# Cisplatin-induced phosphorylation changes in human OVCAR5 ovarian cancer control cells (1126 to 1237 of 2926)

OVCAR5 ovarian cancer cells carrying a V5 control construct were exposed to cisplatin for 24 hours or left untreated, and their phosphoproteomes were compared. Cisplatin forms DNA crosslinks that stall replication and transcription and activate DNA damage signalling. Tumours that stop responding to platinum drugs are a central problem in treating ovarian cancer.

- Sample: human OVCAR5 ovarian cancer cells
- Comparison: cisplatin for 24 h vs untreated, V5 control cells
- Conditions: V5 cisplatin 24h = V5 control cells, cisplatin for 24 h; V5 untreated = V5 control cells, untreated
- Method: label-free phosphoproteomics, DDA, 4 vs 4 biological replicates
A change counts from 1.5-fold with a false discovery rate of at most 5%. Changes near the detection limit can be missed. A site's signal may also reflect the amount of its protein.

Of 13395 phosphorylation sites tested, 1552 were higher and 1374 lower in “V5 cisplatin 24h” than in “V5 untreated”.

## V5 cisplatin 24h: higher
{"Gene": "SLC20A2", "Site": "S324", "Accession": "Q08357", "Protein name": "Sodium-dependent phosphate transporter 2", "Fold": "2.9x"}
{"Gene": "PRCC", "Site": "S157", "Accession": "Q92733", "Protein name": "Proline-rich protein PRCC", "Fold": "2.9x"}
{"Gene": "TSC22D4", "Site": "T229", "Accession": "Q9Y3Q8", "Protein name": "TSC22 domain family protein 4", "Fold": "2.9x"}
{"Gene": "PAFAH1B2", "Site": "S2", "Accession": "P68402", "Protein name": "Platelet-activating factor acetylhydrolase IB subunit alpha2", "Fold": "2.9x"}
{"Gene": "STK10", "Site": "S450", "Accession": "O94804", "Protein name": "Serine/threonine-protein kinase 10", "Fold": "2.9x"}
{"Gene": "BAG3", "Site": "T285", "Accession": "O95817", "Protein name": "BAG family molecular chaperone regulator 3", "Fold": "2.9x"}
{"Gene": "XRN2", "Site": "S499", "Accession": "Q9H0D6", "Protein name": "5'-3' exoribonuclease 2", "Fold": "2.9x"}
{"Gene": "CENPF", "Site": "S3083", "Accession": "P49454", "Protein name": "Centromere protein F", "Fold": "2.9x"}
{"Gene": "TNS3", "Site": "S1149", "Accession": "Q68CZ2", "Protein name": "Tensin-3", "Fold": "2.9x"}
{"Gene": "TOX4", "Site": "S182", "Accession": "O94842", "Protein name": "TOX high mobility group box family member 4", "Fold": "2.9x"}
{"Gene": "RTKN", "Site": "S218", "Accession": "Q9BST9", "Protein name": "Rhotekin", "Fold": "2.9x"}
{"Gene": "MRTFA", "Site": "T450", "Accession": "Q969V6", "Protein name": "Myocardin-related transcription factor A", "Fold": "2.9x"}
{"Gene": "GOLM2", "Site": "S366", "Accession": "Q6P4E1", "Protein name": "Protein GOLM2", "Fold": "2.9x"}
{"Gene": "LIG1", "Site": "S201", "Accession": "P18858", "Protein name": "DNA ligase 1", "Fold": "2.9x"}
{"Gene": "NHSL3", "Site": "S673", "Accession": "Q9P206", "Protein name": "NHS-like protein 3", "Fold": "2.9x"}
{"Gene": "TP53BP1", "Site": "S1104", "Accession": "Q12888", "Protein name": "TP53-binding protein 1", "Fold": "2.9x"}
{"Gene": "PHAX", "Site": "S364", "Accession": "Q9H814", "Protein name": "Phosphorylated adapter RNA export protein", "Fold": "2.9x"}
{"Gene": "KMT2D", "Site": "S1180", "Accession": "O14686", "Protein name": "Histone-lysine N-methyltransferase 2D", "Fold": "2.9x"}
{"Gene": "CDCA3", "Site": "T37", "Accession": "Q99618", "Protein name": "Cell division cycle-associated protein 3", "Fold": "2.9x"}
{"Gene": "PCM1", "Site": "S116", "Accession": "Q15154", "Protein name": "Pericentriolar material 1 protein", "Fold": "2.9x"}
{"Gene": "IRF2BPL", "Site": "S215", "Accession": "Q9H1B7", "Protein name": "Probable E3 ubiquitin-protein ligase IRF2BPL", "Fold": "2.9x"}
{"Gene": "NCOR2", "Site": "S2046", "Accession": "Q9Y618", "Protein name": "Nuclear receptor corepressor 2", "Fold": "2.9x"}
{"Gene": "MPRIP", "Site": "S220", "Accession": "Q6WCQ1", "Protein name": "Myosin phosphatase Rho-interacting protein", "Fold": "2.9x"}
{"Gene": "NUP35", "Site": "S66", "Accession": "Q8NFH5", "Protein name": "Nucleoporin NUP35", "Fold": "2.9x"}
{"Gene": "CHD9", "Site": "S1468", "Accession": "Q3L8U1", "Protein name": "Chromodomain-helicase-DNA-binding protein 9", "Fold": "2.9x"}
{"Gene": "MIER1", "Site": "S369", "Accession": "Q8N108", "Protein name": "Mesoderm induction early response protein 1", "Fold": "2.9x"}
{"Gene": "ERC1", "Site": "S21", "Accession": "Q8IUD2", "Protein name": "ELKS/Rab6-interacting/CAST family member 1", "Fold": "2.9x"}
{"Gene": "RBM10", "Site": "S801", "Accession": "A0A0A0MR66", "Protein name": "RNA-binding protein 10", "Fold": "2.9x"}
{"Gene": "HEXIM2", "Site": "T32", "Accession": "Q96MH2", "Protein name": "Protein HEXIM2", "Fold": "2.9x"}
{"Gene": "NCOR1", "Site": "S158", "Accession": "O75376", "Protein name": "Nuclear receptor corepressor 1", "Fold": "2.9x"}
{"Gene": "ARHGAP5", "Site": "S1173", "Accession": "Q13017", "Protein name": "Rho GTPase-activating protein 5", "Fold": "2.9x"}
{"Gene": "EPB41L1", "Site": "S541", "Accession": "Q9H4G0", "Protein name": "Band 4.1-like protein 1", "Fold": "2.9x"}
{"Gene": "PWWP2A", "Site": "S116 and/or S119", "Accession": "Q96N64", "Protein name": "PWWP domain-containing protein 2A", "Fold": "2.9x"}
{"Gene": "CAVIN2", "Site": "S204", "Accession": "O95810", "Protein name": "Caveolae-associated protein 2", "Fold": "2.9x"}
{"Gene": "CRYBG1", "Site": "S483", "Accession": "Q9Y4K1", "Protein name": "Beta/gamma crystallin domain-containing protein 1", "Fold": "2.9x"}
{"Gene": "PIEZO1", "Site": "S1820", "Accession": "Q92508", "Protein name": "Piezo-type mechanosensitive ion channel component 1", "Fold": "2.9x"}
{"Gene": "SRRT", "Site": "S67", "Accession": "Q9BXP5", "Protein name": "Serrate RNA effector molecule homolog", "Fold": "2.9x"}
{"Gene": "IWS1", "Site": "S235", "Accession": "Q96ST2", "Protein name": "Protein IWS1 homolog", "Fold": "2.9x"}
{"Gene": "SRRM2", "Site": "S952", "Accession": "Q9UQ35", "Protein name": "Serine/arginine repetitive matrix protein 2", "Fold": "2.9x"}
{"Gene": "PLPP3", "Site": "S19", "Accession": "O14495", "Protein name": "Phospholipid phosphatase 3", "Fold": "2.9x"}
{"Gene": "SRRM2", "Site": "T903 and/or S908", "Accession": "Q9UQ35", "Protein name": "Serine/arginine repetitive matrix protein 2", "Fold": "2.9x"}
{"Gene": "PLXNA1", "Site": "S1635", "Accession": "Q9UIW2", "Protein name": "Plexin-A1", "Fold": "2.9x"}
{"Gene": "CHAMP1", "Site": "S443", "Accession": "Q96JM3", "Protein name": "Chromosome alignment-maintaining phosphoprotein 1", "Fold": "2.9x"}
{"Gene": "CBX3", "Site": "S99", "Accession": "Q13185", "Protein name": "Chromobox protein homolog 3", "Fold": "2.9x"}
{"Gene": "TRA2B/TRA2A", "Site": "S264", "Accession": "P62995", "Protein name": "Transformer-2 protein homolog beta", "Fold": "2.9x"}
{"Gene": "MKI67", "Site": "T2113", "Accession": "P46013", "Protein name": "Proliferation marker protein Ki-67", "Fold": "2.9x"}
{"Gene": "WNK1", "Site": "S2011", "Accession": "Q9H4A3", "Protein name": "Serine/threonine-protein kinase WNK1", "Fold": "2.9x"}
{"Gene": "SRRM2", "Site": "S2044 and/or S2046", "Accession": "Q9UQ35", "Protein name": "Serine/arginine repetitive matrix protein 2", "Fold": "2.9x"}
{"Gene": "MORC2", "Site": "S777", "Accession": "Q9Y6X9", "Protein name": "ATPase MORC2", "Fold": "2.9x"}
{"Gene": "CAVIN2", "Site": "S203", "Accession": "O95810", "Protein name": "Caveolae-associated protein 2", "Fold": "2.9x"}
{"Gene": "PCYT1A", "Site": "S347", "Accession": "P49585", "Protein name": "Choline-phosphate cytidylyltransferase A", "Fold": "2.9x"}
{"Gene": "USP11", "Site": "S648", "Accession": "P51784", "Protein name": "Ubiquitin carboxyl-terminal hydrolase 11", "Fold": "2.9x"}
{"Gene": "DLGAP5", "Site": "S774", "Accession": "Q15398", "Protein name": "Disks large-associated protein 5", "Fold": "2.9x"}
{"Gene": "TBC1D4", "Site": "S751", "Accession": "O60343", "Protein name": "TBC1 domain family member 4", "Fold": "2.9x"}
{"Gene": "RETREG3", "Site": "S360", "Accession": "Q86VR2", "Protein name": "Reticulophagy regulator 3", "Fold": "2.9x"}
{"Gene": "PRRC2A", "Site": "S363", "Accession": "P48634", "Protein name": "Protein PRRC2A", "Fold": "2.9x"}

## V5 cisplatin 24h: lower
{"Symbol": "ITPR3", "Residue": "S1843", "Protein id": "Q14573", "Protein": "Inositol 1,4,5-trisphosphate-gated calcium channel ITPR3", "Fold": "2.4x"}
{"Symbol": "CDC37", "Residue": "S13", "Protein id": "Q16543", "Protein": "Hsp90 co-chaperone Cdc37", "Fold": "2.4x"}
{"Symbol": "ARHGEF40", "Residue": "S866", "Protein id": "Q8TER5", "Protein": "Rho guanine nucleotide exchange factor 40", "Fold": "2.4x"}
{"Symbol": "PRKD3", "Residue": "S735", "Protein id": "O94806", "Protein": "Serine/threonine-protein kinase D3", "Fold": "2.4x"}
{"Symbol": "DDX5", "Residue": "S520", "Protein id": "P17844", "Protein": "Probable ATP-dependent RNA helicase DDX5", "Fold": "2.4x"}
{"Symbol": "NEXN", "Residue": "S243", "Protein id": "Q0ZGT2", "Protein": "Nexilin", "Fold": "2.4x"}
{"Symbol": "SHROOM1", "Residue": "S224", "Protein id": "Q2M3G4", "Protein": "Protein Shroom1", "Fold": "2.4x"}
{"Symbol": "STIM2", "Residue": "S661", "Protein id": "Q9P246", "Protein": "Stromal interaction molecule 2", "Fold": "2.4x"}
{"Symbol": "FLNA", "Residue": "S2180", "Protein id": "P21333", "Protein": "Filamin-A", "Fold": "2.4x"}
{"Symbol": "ERRFI1", "Residue": "S337", "Protein id": "Q9UJM3", "Protein": "ERBB receptor feedback inhibitor 1", "Fold": "2.4x"}
{"Symbol": "RNF25", "Residue": "S450", "Protein id": "Q96BH1", "Protein": "E3 ubiquitin-protein ligase RNF25", "Fold": "2.4x"}
{"Symbol": "NAV3", "Residue": "S654", "Protein id": "Q8IVL0", "Protein": "Neuron navigator 3", "Fold": "2.4x"}
{"Symbol": "NEDD4L", "Residue": "S448", "Protein id": "Q96PU5", "Protein": "E3 ubiquitin-protein ligase NEDD4-like", "Fold": "2.4x"}
{"Symbol": "DDX46", "Residue": "S804", "Protein id": "Q7L014", "Protein": "Probable ATP-dependent RNA helicase DDX46", "Fold": "2.4x"}
{"Symbol": "NHSL3", "Residue": "S322", "Protein id": "Q9P206", "Protein": "NHS-like protein 3", "Fold": "2.4x"}
{"Symbol": "F2RL1", "Residue": "S373", "Protein id": "P55085", "Protein": "Proteinase-activated receptor 2", "Fold": "2.4x"}
{"Symbol": "NR3C1", "Residue": "S203", "Protein id": "P04150", "Protein": "Glucocorticoid receptor", "Fold": "2.4x"}
{"Symbol": "ZC3H3", "Residue": "S408", "Protein id": "Q8IXZ2", "Protein": "Zinc finger CCCH domain-containing protein 3", "Fold": "2.4x"}
{"Symbol": "REEP4", "Residue": "S152", "Protein id": "Q9H6H4", "Protein": "Receptor expression-enhancing protein 4", "Fold": "2.4x"}
{"Symbol": "ZHX2", "Residue": "T37", "Protein id": "Q9Y6X8", "Protein": "Zinc fingers and homeoboxes protein 2", "Fold": "2.4x"}
{"Symbol": "LAMTOR1", "Residue": "S27", "Protein id": "Q6IAA8", "Protein": "Ragulator complex protein LAMTOR1", "Fold": "2.4x"}
{"Symbol": "POLR1G", "Residue": "S285", "Protein id": "O15446", "Protein": "DNA-directed RNA polymerase I subunit RPA34", "Fold": "2.4x"}
{"Symbol": "ARFGAP2", "Residue": "S240", "Protein id": "Q8N6H7", "Protein": "ADP-ribosylation factor GTPase-activating protein 2", "Fold": "2.4x"}
{"Symbol": "ICE1", "Residue": "S533", "Protein id": "Q9Y2F5", "Protein": "Little elongation complex subunit 1", "Fold": "2.4x"}
{"Symbol": "STK24/STK26/STK25", "Residue": "T184", "Protein id": "Q9Y6E0", "Protein": "Serine/threonine-protein kinase 24", "Fold": "2.4x"}
{"Symbol": "MAP4", "Residue": "S928", "Protein id": "P27816", "Protein": "Microtubule-associated protein 4", "Fold": "2.4x"}
{"Symbol": "FAM171A1", "Residue": "S525", "Protein id": "Q5VUB5", "Protein": "Protein FAM171A1", "Fold": "2.4x"}
{"Symbol": "SLAIN2", "Residue": "S391", "Protein id": "Q9P270", "Protein": "SLAIN motif-containing protein 2", "Fold": "2.4x"}
{"Symbol": "SYNRG", "Residue": "S752", "Protein id": "Q9UMZ2", "Protein": "Synergin gamma", "Fold": "2.4x"}
{"Symbol": "REXO4", "Residue": "S111", "Protein id": "Q9GZR2", "Protein": "RNA exonuclease 4", "Fold": "2.4x"}
{"Symbol": "EGFR", "Residue": "S1064", "Protein id": "P00533", "Protein": "Epidermal growth factor receptor", "Fold": "2.4x"}
{"Symbol": "MTMR3", "Residue": "S903", "Protein id": "Q13615", "Protein": "Phosphatidylinositol-3,5-bisphosphate 3-phosphatase MTMR3", "Fold": "2.4x"}
{"Symbol": "SLC12A2", "Residue": "S940", "Protein id": "P55011", "Protein": "Solute carrier family 12 member 2", "Fold": "2.4x"}
{"Symbol": "GSK3B", "Residue": "S25", "Protein id": "P49841", "Protein": "Glycogen synthase kinase-3 beta", "Fold": "2.4x"}
{"Symbol": "BMS1", "Residue": "S639", "Protein id": "Q14692", "Protein": "Ribosome biogenesis protein BMS1 homolog", "Fold": "2.4x"}
{"Symbol": "BRPF1", "Residue": "S844", "Protein id": "P55201", "Protein": "Peregrin", "Fold": "2.4x"}
{"Symbol": "LARP7", "Residue": "S244", "Protein id": "Q4G0J3", "Protein": "La-related protein 7", "Fold": "2.4x"}
{"Symbol": "ATXN7L3B", "Residue": "S92", "Protein id": "Q96GX2", "Protein": "Ataxin-7-like protein 3B", "Fold": "2.4x"}
{"Symbol": "TBC1D4", "Residue": "S569", "Protein id": "O60343", "Protein": "TBC1 domain family member 4", "Fold": "2.4x"}
{"Symbol": "PPP2R5E", "Residue": "T7", "Protein id": "Q16537", "Protein": "Serine/threonine-protein phosphatase 2A 56 kDa regulatory subunit epsilon isoform", "Fold": "2.4x"}
{"Symbol": "EIF4ENIF1", "Residue": "S587", "Protein id": "Q9NRA8", "Protein": "Eukaryotic translation initiation factor 4E transporter", "Fold": "2.4x"}
{"Symbol": "AP2M1", "Residue": "T156", "Protein id": "Q96CW1", "Protein": "AP-2 complex subunit mu", "Fold": "2.4x"}
{"Symbol": "LIG3", "Residue": "S227", "Protein id": "P49916", "Protein": "DNA ligase 3", "Fold": "2.4x"}
{"Symbol": "DCBLD2", "Residue": "S606", "Protein id": "Q96PD2", "Protein": "Discoidin, CUB and LCCL domain-containing protein 2", "Fold": "2.4x"}
{"Symbol": "SLC12A7", "Residue": "S62", "Protein id": "Q9Y666", "Protein": "Solute carrier family 12 member 7", "Fold": "2.4x"}
{"Symbol": "ARHGEF16", "Residue": "S208", "Protein id": "Q5VV41", "Protein": "Rho guanine nucleotide exchange factor 16", "Fold": "2.4x"}
{"Symbol": "H1-10", "Residue": "S31", "Protein id": "Q92522", "Protein": "Histone H1.10", "Fold": "2.4x"}
{"Symbol": "EIF4ENIF1", "Residue": "S5", "Protein id": "Q9NRA8", "Protein": "Eukaryotic translation initiation factor 4E transporter", "Fold": "2.4x"}
{"Symbol": "SLIRP", "Residue": "S15", "Protein id": "Q9GZT3", "Protein": "SRA stem-loop-interacting RNA-binding protein, mitochondrial", "Fold": "2.3x"}
{"Symbol": "ZNF609", "Residue": "S1055", "Protein id": "O15014", "Protein": "Zinc finger protein 609", "Fold": "2.3x"}
{"Symbol": "CCT4", "Residue": "S381", "Protein id": "P50991", "Protein": "T-complex protein 1 subunit delta", "Fold": "2.3x"}
{"Symbol": "RBM14", "Residue": "S618", "Protein id": "Q96PK6", "Protein": "RNA-binding protein 14", "Fold": "2.3x"}
{"Symbol": "SP1", "Residue": "S7", "Protein id": "P08047", "Protein": "Transcription factor Sp1", "Fold": "2.3x"}
{"Symbol": "RPS27", "Residue": "S11", "Protein id": "P42677", "Protein": "Small ribosomal subunit protein eS27", "Fold": "2.3x"}
{"Symbol": "PSMF1", "Residue": "S252", "Protein id": "Q92530", "Protein": "Proteasome inhibitor PI31 subunit", "Fold": "2.3x"}
{"Symbol": "PDLIM7", "Residue": "S111", "Protein id": "Q9NR12", "Protein": "PDZ and LIM domain protein 7", "Fold": "2.3x"}